Title: Mus musculus Gsdmd – Gasdermin-D [Q9D8T2]

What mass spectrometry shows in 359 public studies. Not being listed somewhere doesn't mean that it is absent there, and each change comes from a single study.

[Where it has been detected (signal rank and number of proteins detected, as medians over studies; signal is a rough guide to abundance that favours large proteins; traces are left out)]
* AML12 cells | rank 400 of 4100 (3 studies, 390 to 800)
* spinal cord macrophages | rank 620 of 8400 (1 study)
* intestine | rank 610 of 6000 (4 studies, 570 to 930)
* Hoxb8-derived neutrophils | rank 540 of 3900 (1 study)
* iKras PDAC cells | rank 630 of 5100 (1 study)
* bone marrow | rank 720 of 6200 (3 studies, 360 to 1900)
* blood myeloid cells | rank 810 of 6000 (1 study)
* small intestine | rank 770 of 5200 (3 studies, 200 to 1000)
* large intestine | rank 930 of 7300 (1 study)
* bone marrow neutrophils | rank 690 of 3700 (4 studies, 440 to 1000)
* lung adenocarcinoma cells | rank 840 of 5500 (1 study)
* jejunum | rank 770 of 4500 (4 studies, 390 to 1000)
* lung neutrophils | rank 750 of 4000 (2 studies, 660 to 830)
* RAW264.7 cells | rank 840 of 4900 (5 studies, 690 to 1500)
* MEF cells | rank 910 of 5100 (1 study)
* small intestine epithelium | rank 840 of 4200 (2 studies, 780 to 910)
* Hoxb8-derived macrophages | rank 950 of 5100 (2 studies, 720 to 1200)
* AML cells | rank 1000 of 5600 (1 study)
* cecal submucosal edema | rank 630 of 2100 (1 study)
* osteoclasts | rank 820 of 3400 (1 study)
* preosteoclasts | rank 1000 of 5600 (1 study)
* colon epithelial cells | rank 1100 of 5800 (4 studies, 680 to 1400)
* cultured microglia | rank 1200 of 7000 (1 study)
* intestinal villus | rank 480 of 1000 (1 study)
* J774A.1 cells | rank 1200 of 5900 (1 study)
* bone marrow-derived macrophages | rank 900 of 3600 (13 studies, middle half 700 to 1300)
* IMG microglial cells | rank 1300 of 7700 (2 studies, 1100 to 1600)
* blood basophils | rank 940 of 3700 (1 study)
* liver sinusoidal endothelial cells | rank 1300 of 6500 (1 study)
* microglia | rank 1200 of 5600 (10 studies, middle half 960 to 1500)
* intestinal epithelial cells | rank 1300 of 7300 (1 study)
* femur | rank 1300 of 6200 (1 study)
* immortalized macrophages | rank 940 of 3400 (2 studies, 810 to 1100)
* colon epithelium (Mus musculus with Citrobacter rodentium) | rank 1300 of 6300 (1 study)
* bone marrow-derived dendritic cells | rank 890 of 2900 (2 studies, 850 to 930)
* peritoneal macrophages | rank 1400 of 6800 (1 study)
* bone marrow-derived dendritic cells (Mus musculus with Murine coronavirus) | rank 850 of 2600 (1 study)
* pelvis | rank 1300 of 6100 (1 study)
* colon (Mus musculus with Citrobacter rodentium) | rank 1200 of 4700 (1 study)
* calvaria | rank 1200 of 4600 (1 study)
* lung tumor-derived cells | rank 740 of 1800 (1 study)
* MH22a cells | rank 1400 of 6300 (1 study)
* forearm bone | rank 1400 of 6400 (1 study)
* peritoneal exudate cells | rank 1200 of 4700 (1 study)
* ileum | rank 1400 of 6100 (1 study)
* leukemia stem cells | rank 1400 of 6100 (2 studies, 480 to 2400)
* pericytes | rank 1300 of 5000 (1 study)
* peritoneal mast cells | rank 1300 of 4700 (1 study)
* skin fibroblasts | rank 1400 of 5400 (1 study)
* glomeruli | rank 1900 of 9700 (1 study)
* stomach | rank 1700 of 7700 (3 studies, 1200 to 2600)
* BMA3.1A7 cells | rank 1400 of 5500 (1 study)
* pancreatic cancer cells | rank 1600 of 7100 (1 study)
* distal colon | rank 1500 of 6000 (1 study)
* kidney glomerulus | rank 1800 of 8800 (1 study)
* Hoxb8 progenitor cells | rank 1300 of 4800 (1 study)
* bone marrow monocytes | rank 1200 of 4100 (1 study)
* RAW264.7 cells (Mus musculus with Streptococcus suis) | rank 1000 of 2800 (1 study)
* natural killer cells | rank 1300 of 4600 (2 studies, 1100 to 1600)
* lineage-negative bone marrow cells | rank 1300 of 4000 (1 study)
* proximal colon | rank 1600 of 5900 (1 study)
* pancreatic cancer organoids | rank 1400 of 5100 (1 study)
* liver | rank 1500 of 5100 (75 studies, middle half 1200 to 1800)
* naive CD4+ T cells | rank 1300 of 4200 (2 studies, 670 to 2000)
* CD4+ T cells | rank 1600 of 6100 (9 studies, middle half 1100 to 2000)
* monocytic MDSCs | rank 910 of 1900 (1 study)
* colon | rank 1200 of 3400 (11 studies, middle half 1100 to 1700)
* gonadal adipose tissue | rank 1700 of 6400 (1 study)
* macrophages | rank 1600 of 5500 (2 studies, 1200 to 1900)
* intestinal crypts | rank 1300 of 3800 (2 studies, 930 to 1800)
* gonadal white adipocytes | rank 1900 of 7600 (1 study)
* spleen T cells | rank 1300 of 3300 (1 study)
* bone marrow inflammatory monocytes | rank 1800 of 6700 (1 study)
* synovial fluid | rank 970 of 2000 (1 study)
* BV-2 cells | rank 1900 of 7100 (2 studies, 1700 to 2100)
* Hepa 1-6 cells | rank 1700 of 6100 (2 studies, 1500 to 2000)
* dorsal root ganglion macrophages | rank 960 of 1900 (1 study)
* spleen | rank 1800 of 6300 (12 studies, middle half 1500 to 2100)
* colonic mucus | rank 880 of 1500 (1 study)
* mast cells | rank 1800 of 6600 (1 study)
* hepatocytes | rank 1800 of 6600 (3 studies, 1100 to 3900)
* spleen B cells | rank 1800 of 5900 (2 studies, 1700 to 1800)
* RIL-175 cells | rank 1000 of 1900 (1 study)
* γδT17 cells | rank 1800 of 6100 (1 study)
* gastric epithelial cells | rank 1600 of 4400 (1 study)
* marginal zone B cells | rank 1700 of 4900 (1 study)
* splenic marginal zone B cells | rank 1700 of 4900 (1 study)
* lung fibroblasts | rank 2100 of 7100 (1 study)
* subcutaneous white adipose tissue | rank 1900 of 6100 (3 studies, 1800 to 2800)
* thymus | rank 2200 of 7800 (3 studies, 1600 to 3300)
* N9 microglia | rank 2000 of 6300 (1 study)
* alveolar macrophages | rank 1600 of 4000 (1 study)
* B cells | rank 2000 of 6000 (3 studies, 1600 to 2100)
* primary hepatocytes | rank 1800 of 4900 (2 studies, 1300 to 2300)
* preMegE bone marrow progenitors | rank 1700 of 4200 (1 study)
* tenocytes | rank 2100 of 6200 (1 study)
* lung | rank 2100 of 6300 (14 studies, middle half 1600 to 2400)
* splenic red pulp macrophages | rank 2200 of 6400 (1 study)
* CD8+ T cells | rank 2200 of 6800 (10 studies, middle half 1800 to 2800)
* Th2 cells | rank 2300 of 7200 (2 studies, 2000 to 2600)
* activated B cells | rank 2400 of 7800 (2 studies, 1800 to 3000)
* inhibitory forebrain neurons | rank 1700 of 3800 (1 study)
* naive CD8+ T cells | rank 1900 of 4700 (2 studies, 1800 to 2000)
* C2C12 cells | rank 2200 of 6100 (2 studies, 1700 to 2700)
* blood progenitor cells | rank 2600 of 8300 (1 study)
* immortalized bone marrow-derived macrophages | rank 1900 of 4400 (5 studies, 1000 to 2000)
* lymph node T cells | rank 2400 of 7000 (1 study)
* cortical GFP-negative cells | rank 1800 of 3900 (2 studies, 1300 to 2300)
* preCFU-E bone marrow progenitors | rank 1900 of 4400 (1 study)
* ML-1 cells | rank 2400 of 7000 (1 study)
* liver-recruited macrophages | rank 2000 of 4600 (1 study)
* intestinal organoids | rank 2000 of 4600 (3 studies, 1800 to 2800)
* bone marrow-derived macrophages (Mus musculus with Mycobacterium avium) | rank 1400 of 2100 (1 study)
* epididymal white adipose tissue | rank 2400 of 6700 (2 studies, 1700 to 3100)
* cerebrospinal fluid | rank 1600 of 2800 (1 study)
* brain endothelial cells | rank 2300 of 5500 (3 studies, 1700 to 2900)
* Ba/F3 cells | rank 2200 of 5300 (2 studies, 2100 to 2400)
* ovary | rank 2600 of 6900 (2 studies, 2500 to 2600)
* T cells | rank 2500 of 6100 (3 studies, 2300 to 3000)
* liver endothelial cells | rank 2000 of 4100 (1 study)
* bone marrow pro/pre-B cells | rank 2100 of 4200 (1 study)
* visceral adipose tissue | rank 2600 of 6300 (2 studies, 1900 to 3300)
* embryonic fibroblasts | rank 2600 of 6400 (9 studies, middle half 1600 to 3400)
* cortex | rank 2700 of 6700 (1 study)
* induced regulatory T cells | rank 2000 of 3800 (1 study)
* MutuDC cells | rank 2700 of 6400 (1 study)
* cecum | rank 2200 of 4200 (1 study)
* Paneth cells | rank 2300 of 4600 (1 study)
* glomerular endothelial cells | rank 2200 of 4000 (1 study)
* activated CD4+ T cells | rank 2300 of 4600 (2 studies, 2300 to 2400)
* forebrain | rank 3000 of 7600 (1 study)
* lung tumor | rank 2600 of 5500 (1 study)
* cytotoxic T cells | rank 2800 of 6600 (5 studies, 2600 to 3200)
* bEnd.3 cells | rank 2600 of 5300 (2 studies, 2300 to 2900)
* hematopoietic progenitor cells | rank 2900 of 6600 (1 study)
* granulosa cells | rank 2000 of 3200 (1 study)
* Paneth cells (Mus musculus with Salmonella enterica) | rank 2400 of 4600 (1 study)
* T-cell blasts | rank 2300 of 4100 (1 study)
* subcutaneous adipose tissue | rank 2900 of 6200 (2 studies, 1600 to 4100)
* Th17 cells | rank 2900 of 6000 (1 study)
* podocytes | rank 3200 of 7400 (1 study)
* fibroblasts | rank 3000 of 6400 (2 studies, 2600 to 3400)
* cortical thymic epithelial cells | rank 2000 of 2900 (1 study)
* diaphragm | rank 3000 of 6100 (1 study)
* C2C12 myotubes | rank 2900 of 5400 (2 studies, 1500 to 4300)
* embryonic stem cells | rank 3300 of 6600 (2 studies, 2900 to 3700)
* activated splenocytes | rank 2900 of 5000 (1 study)
* paw skin | rank 3400 of 6900 (2 studies, 3000 to 3800)
* tendon | rank 2500 of 3600 (1 study)
* KPK cells | rank 2500 of 3700 (1 study)
* right atrium | rank 3200 of 5500 (2 studies, 2600 to 3800)
* sciatic nerve | rank 3800 of 7000 (3 studies, 2700 to 4300)
* LLC cells | rank 3400 of 5500 (1 study)
* adipose tissue | rank 3700 of 6500 (1 study)
* brown adipose tissue | rank 3600 of 6100 (2 studies, 3000 to 4200)
* glomerulus | rank 3700 of 6300 (3 studies, 3000 to 3900)
* left ventricle | rank 3300 of 5100 (2 studies, 3100 to 3600)
* neuroblastoma tumor | rank 4300 of 8200 (2 studies, 4200 to 4400)
* MIN6 cells | rank 4400 of 8300 (1 study)
* kidney | rank 4100 of 6800 (7 studies, 2800 to 4900)
* thoracic aorta | rank 4500 of 7900 (1 study)
* testis | rank 4800 of 8900 (2 studies, 4600 to 5100)
* dorsal root ganglion | rank 4800 of 8800 (2 studies, 4600 to 5100)
* heart | rank 4100 of 6200 (4 studies, 3200 to 4500)
* E0771 cells | rank 4000 of 6000 (1 study)
* cortical astrocytes | rank 4400 of 6500 (1 study)
* pancreatic islets | rank 5100 of 8500 (2 studies, 4900 to 5200)
* NSC-34 cells | rank 4400 of 6300 (1 study)
* pancreas | rank 4900 of 7400 (2 studies, 4600 to 5200)
* mammary xenograft tumor (Homo sapiens with Mus musculus) | rank 5300 of 8100 (1 study)

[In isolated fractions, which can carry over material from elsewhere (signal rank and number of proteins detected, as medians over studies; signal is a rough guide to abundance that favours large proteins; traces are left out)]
* bone marrow, cytoplasm | rank 530 of 7300 (1 study)
* bone marrow neutrophils, neutrophil extracellular traps | rank 560 of 4600 (1 study)
* MH-S cells, extracellular vesicles | rank 600 of 4300 (1 study)
* bone marrow neutrophils, neutrophil extracellular traps (Mus musculus with SFTS virus) | rank 710 of 4200 (1 study)
* liver, extracellular matrix | rank 580 of 2800 (1 study)
* bone marrow-derived dendritic cells, phagosomes | rank 650 of 2300 (1 study)
* T-cell blasts, exosomes | rank 930 of 3500 (1 study)
* hepatic stellate cells, cytosol | rank 890 of 3100 (1 study)
* C2C12 cells, cytoplasm | rank 1300 of 6900 (1 study)
* liver, cytoplasm | rank 1300 of 6600 (1 study)
* lung, nuclear extract | rank 1500 of 7400 (1 study)
* liver, post-nuclear supernatant | rank 1100 of 3800 (1 study)
* small intestinal epithelial cells, cytosol | rank 1300 of 4900 (1 study)
* gonadal white adipocytes, culture medium | rank 1600 of 6900 (1 study)
* liver, nuclear extract | rank 1700 of 6500 (1 study)
* bone marrow, membranes | rank 1900 of 8500 (1 study)

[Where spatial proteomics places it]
* cytoplasm | liver

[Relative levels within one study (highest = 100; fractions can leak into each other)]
* liver 100, kidney 16, brain 12
* cultured microglia 100, microglia 98, BV-2 cells 43
* liver 100, brain 30, kidney 29
* liver 100, bone marrow 97, large intestine 84, spleen 75, down to heart 15
* fractions of 4T1 cells: large extracellular vesicles 100, 2800 g pellet 58, small extracellular vesicles 22, blebbisomes 9, down to motile vesicles 9

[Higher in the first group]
* TLR9 ligand added vs none, in wild-type B cells stimulated with anti-IgM and anti-CD40 — splenic CD23+ B cells from mice, purified and stimulated in vitro — 1.3-fold (n=4)
* LPS (48 h) vs untreated, wild type — bone marrow-derived macrophages from mice — 1.8-fold (n=3)
* LPS (10 ng/ml, 24 h) vs untreated — bone marrow-derived macrophages differentiated in vitro with M-CSF from C57BL/6J mice — 1.6-fold (n=4)
* high-fat diet vs normal chow diet — interscapular brown adipose tissue of mice — 1.4-fold (n=4)
* DSS colitis day 10 vs healthy — decellularized extracellular matrix of colon from mice — 2.2-fold (n=5)
* DSS colitis day 38 vs healthy — decellularized extracellular matrix of colon from mice — 2.7-fold (n=5)
* DSS colitis day 80 vs healthy — decellularized extracellular matrix of colon from mice — 11-fold (n=5)
* Citrobacter rodentium infection (14 days) vs uninfected, in epithelial Dhps-deleted mice — isolated colonic epithelial cells of mice — 2.2-fold (n=3)
* treated vs untreated — distal colon of mice — 1.7-fold (n=8)
* Lsd1 knockout vs wild type — mouse CCE embryonic stem cells — 1.7-fold (n=4)
* Elp3 knockout vs control, both DMSO — mouse EPP2 pancreatic cancer cells with doxycycline-induced Cas9 — 1.8-fold (n=5)
* Ctu1 knockout vs control, both with 50 nM rapamycin — mouse EPP2 pancreatic cancer cells with doxycycline-induced Cas9 — 2-fold (n=5)
* Elp3 knockout vs control, both with 50 nM rapamycin — mouse EPP2 pancreatic cancer cells with doxycycline-induced Cas9 — 2.1-fold (n=5)
* 50 nM rapamycin (40 h) vs DMSO in Elp3 knockout cells — mouse EPP2 pancreatic cancer cells with doxycycline-induced Cas9 — 1.5-fold (n=5)
* medium from Atg7 knockout adipocytes vs medium from wild type adipocytes, both on high-fat diet — medium conditioned for 24 h by gonadal white adipose tissue adipocytes from high-fat-diet-fed mice — 1.8-fold (n=4)
* day 4 neutrophils vs day 0 progenitors, control cells — neutrophils differentiated from mouse Hoxb8 cells for 4 days vs mouse Hoxb8 cell-derived progenitors, before differentiation — 3.5-fold (n=3)
* Pam3CSK4 priming then transfected Kdo2-lipid A vs untreated — immortalized bone-marrow-derived macrophages from mice — 1.5-fold (n=3)
* hymeglusin vs untreated control — mouse small intestinal organoids grown in culture — 2.2-fold (n=3)
* differentiated enterocyte-like state (Wnt inhibition with IWP-2) vs crypt-like state (Wnt stimulation with CHIR99021) — mini-gut organoids grown from mouse Lgr5+ intestinal stem cells in Matrigel — 2.4-fold (n=3)
* differentiated (Wnt inhibition, IWP-2) vs crypt-like (Wnt stimulation, CHIR99021) — mini-gut organoids grown in Matrigel from mouse Lgr5+ intestinal stem cells — 2.4-fold (n=3)
* liver-specific Uox knockout vs control — kidney of mice with hepatocyte-specific Uox deletion and control mice — 2.2-fold (n=6)
* HPRT1 DsiRNA lipid nanoparticles vs no lipid nanoparticles, wild type — liver of mice — 1.6-fold (n=3)
* HPRT1 DsiRNA lipid nanoparticles vs no lipid nanoparticles, LDLR knockout — liver of mice — 1.6-fold (n=3)
* hepatocyte-specific Atg7 knockout vs control — cytoplasmic fraction of livers from 3-month-old C57BL/6 mice — 1.6-fold
* Neisseria OMVs (50 µg/mL, 24 h) vs PBS — mouse macrophages in culture — 2.4-fold (n=3)
* LPS (100 ng/ml, 24 h) vs untrained — macrophages differentiated in culture from mouse Hoxb8 progenitors with M-CSF — 1.9-fold (n=4)
* poly(I:C) (10 µg/ml, 24 h) vs untrained — macrophages differentiated in culture from mouse Hoxb8 progenitors with M-CSF — 2.1-fold (n=4)
* day 21 vs day 7 of osteogenic differentiation — matrix vesicles isolated from extracellular matrix of MC3T3-E1 mouse osteoblast cultures — 1.4-fold (n=3)
* cerulein-induced acute pancreatitis vs sham — pancreas of mice — 2.2-fold (n=6)
* Pkp2 conditional knockout vs control — right ventricle of mice — 1.5-fold (n=5)
* imiquimod with vehicle gel vs vehicle gel only — back skin of adult mice — 2-fold (n=6)
* 4 weeks vs 1 week of age — spleen of C57BL/6J mice — 1.8-fold (n=10)
* NHWD870 (4 mg/kg, 3 weeks) vs untreated — testis of six-week-old male C57 mice — 1.3-fold (n=3)

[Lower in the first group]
* trametinib plus nintedanib (3 days) vs untreated — secreted proteins in concentrated culture supernatant of mouse 9091 pancreatic cancer cells — 2-fold (n=3)
* anti-IgM (40 h) vs naive — B cells purified from lymph nodes of adult C57BL/6 mice — 2.3-fold (n=3)
* anti-IgM + anti-CD40 (40 h) vs naive — B cells purified from lymph nodes of adult C57BL/6 mice — 2.2-fold (n=3)
* anti-IgM + anti-CD40 + IL-4 (40 h) vs naive — B cells purified from lymph nodes of adult C57BL/6 mice — 1.7-fold (n=3)
* anti-IgM + IL-4 (40 h) vs naive — B cells purified from lymph nodes of adult C57BL/6 mice — 1.9-fold (n=3)
* Acly shRNA knockdown vs control — mouse C3H10T1/2 cells — 9-fold (n=3)
* FOXK1 overexpression vs empty vector, both activated with CD3/CD28 for 48 h — primary CD4+ T cells from mice transduced with a Foxk1 vector vs primary CD4+ T cells from mice transduced with an empty vector — 1.5-fold (n=4)
* CD3/CD28 stimulation for 48 h vs not stimulated, Foxk1 knockout — CD8+ T cells from wild-type mice — 1.8-fold (n=4)
* wild-type C. rodentium-attached cells (6 dpi) vs uninfected — EpCAM+ colonic epithelial cells sorted from distal colon of C57BL/6 mice — 1.7-fold (n=3)
* CRM12 C. rodentium-attached cells (6 dpi) vs uninfected — EpCAM+ colonic epithelial cells sorted from distal colon of C57BL/6 mice — 2-fold (n=3)
* C. rodentium-attached vs non-attached cells, CRM12 infection at 6 dpi — EpCAM+ colonic epithelial cells sorted from distal colon of C57BL/6 mice — 1.4-fold (n=3)
* CYLD-deficient vs wild-type, day 4 of reprogramming — mouse embryonic fibroblasts and early iPSC colonies during reprogramming with Yamanaka factors — 1.7-fold (n=3)
* Clpp knockout vs control, both with non-targeting siRNA — immortalized mouse embryonic fibroblasts — quantified only in control (n=3)
* Lonp1 siRNA knockdown (48 h) vs non-targeting siRNA — immortalized mouse embryonic fibroblasts — quantified only in control (n=3)
* Clpp knockout plus Lonp1 knockdown vs control — immortalized mouse embryonic fibroblasts — quantified only in control (n=3)
* wild-type LSD1 rescue vs Lsd1 knockout — mouse CCE embryonic stem cells — 1.5-fold (n=4)
* catalytic-mutant LSD1 (A540E/K662A) rescue vs Lsd1 knockout — mouse CCE embryonic stem cells — 1.5-fold (n=4)
* LPS (24 h) vs untreated — immortalized mouse macrophages (wild type) — 1.5-fold (n=3)
* LPS (24 h) vs untreated, in MARCKS knockout cells — immortalized mouse macrophages with CRISPR MARCKS knockout — 1.7-fold (n=3)
* high-fat diet-induced obesity vs chow-fed control — inguinal white adipose tissue of adult male C57BL/6J mice — 1.8-fold (n=5)
* AML1-ETO-driven vs MLL-AF9-driven leukemia — leukemia stem cell-enriched GFP+Kit+ bone marrow cells from mice transplanted with LSK cells transduced with an oncogene — 1.5-fold (n=4)
* liver-specific Lonp1 knockout vs wild type — liver of mice — 1.8-fold (n=3)
* low arginine vs normal arginine medium, both with DMSO — mouse MBEC4 brain microvascular endothelial cells — 1.6-fold (n=3)
* osmotic stress (sucrose 450 mosm/L, 24 h) vs control medium, both mock transfected — mouse embryonic fibroblast (MEF) cells — 1.6-fold (n=5)
* osmotic stress (sucrose 450 mosm/L, 24 h) vs control medium, both Bpgm knockdown — mouse embryonic fibroblast (MEF) cells — 1.6-fold (n=5)
* APP NL-G-F knock-in vs wild type, 12 months old — CD11b-positive microglia isolated from cerebrum of mice — 1.5-fold (n=3)
* Tmed6 knockdown vs control — mouse MIN6 pancreatic beta-cells — 1.6-fold (n=4)
* zygotene vs leptotene spermatocytes — sorted male germ cells from mouse testis — quantified only in Leptotene (n=3)
* cold (5 °C) vs thermoneutral (30 °C), 3 weeks — subcutaneous white adipose tissue of male C57BL/6J mice — 1.5-fold (n=5)

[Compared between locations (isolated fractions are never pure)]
* MoVes vs small EVs — extracellular vesicles from mouse 4T1 breast cancer cells — 2.1-fold lower (n=3)
* MoVes vs large EVs — extracellular vesicles from mouse 4T1 breast cancer cells — 13-fold lower (n=3)
* isolated brain endothelial cells vs full brain tissue — Mus musculus — quantified only in Brain endothelial cells (n=4)
* GFP-positive interneurons vs GFP-negative cells, both sham — Mus musculus — 2.2-fold higher (n=6)
* villi vs crypts, both pair-fed — Mus musculus — 3-fold higher (n=7)
* kidney vs liver, ZT4 — Mus musculus nuclear extract — 4-fold lower (n=3)
* kidney vs liver, ZT7 — Mus musculus nuclear extract — 4.6-fold lower (n=3)
* kidney vs liver, ZT10 — Mus musculus nuclear extract — 8.7-fold lower (n=3)
* Lgr5-high cells vs Lgr5-low cells — Mus musculus — 1.6-fold lower (n=12)
* liver vs brain — Mus musculus — 8.4-fold higher (n=2)
* liver vs brain — Mus musculus — 3.3-fold higher (n=2)
* lung vs liver, ZT10 — Mus musculus nuclear extract — 2.5-fold lower (n=3)
* podocytes vs endothelial cells — Mus musculus — 2.4-fold lower (n=5)
* exosomes vs parental cell lysate — Mus musculus T-cell blasts — 12-fold higher (n=3)